== GAL3ST4, Galactose-3-O-sulfotransferase 4 in Homo sapiens [Q96RP7] ==

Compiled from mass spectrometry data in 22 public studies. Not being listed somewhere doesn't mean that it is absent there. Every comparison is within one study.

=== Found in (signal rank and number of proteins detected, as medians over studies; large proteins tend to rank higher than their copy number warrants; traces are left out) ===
* lens capsule: no. 360 of 680 (2 studies, 320 to 410)
* carotid atherosclerotic plaque: no. 1800 of 4400 (1 study)
* microglia: no. 3000 of 7200 (1 study)
* aortic valve: no. 2300 of 3800 (1 study)
* lung tumor: no. 3100 of 6800 (2 studies, 2400 to 3800)
* temporal artery: no. 2600 of 4200 (1 study)
* occipital artery: no. 2600 of 4200 (1 study)
* breast tumor: no. 3900 of 6700 (1 study)
* skin: no. 3600 of 5400 (1 study)
* thoracic aorta: no. 4400 of 6800 (1 study)
* melanoma: no. 4600 of 7300 (1 study)
* pancreatic tumor: no. 5000 of 7600 (1 study)
* lung: no. 5800 of 9800 (2 studies, 4500 to 7100)

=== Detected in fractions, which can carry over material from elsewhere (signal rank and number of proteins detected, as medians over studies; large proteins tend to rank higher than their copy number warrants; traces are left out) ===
* lung, extracellular matrix: no. 95 of 320 (1 study)
* metastatic melanoma tissue, extracellular vesicles: no. 1600 of 6000 (1 study)

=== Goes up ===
* triple-negative breast tumor vs matched adjacent non-tumor tissue [surgically resected breast tissue from patients with triple-negative breast cancer]: 4.1-fold (n=9)
* DMAG-17 (3 days) vs untreated [proliferative early-passage human IMR90 lung fibroblasts]: 2.4-fold (n=3)
* day 8 vs day 0 of neuronal induction, 3D culture [human ReNcell neural stem cells differentiated into neurons]: 2.2-fold (n=2)
* day 18 vs day 0 of neuronal induction, 3D culture [human ReNcell neural stem cells differentiated into neurons]: 2.7-fold (n=2)

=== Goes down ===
* LPS (24 h) vs unstimulated [human iPSC-derived macrophages (KOLF2 line) differentiated in culture]: 3.1-fold (n=3)
* TBXT-inhibiting DARPin D4 vs control DARPin E3_5, both with non-targeting sgRNA [human UM-Chor1 chordoma cells expressing Cas9]: quantified only in control (n=3)
* TBXT-inhibiting DARPin D4 vs control DARPin E3_5, both with IGFBP3 knockout [human UM-Chor1 chordoma cells expressing Cas9]: quantified only in IGFBP3 KO (n=3)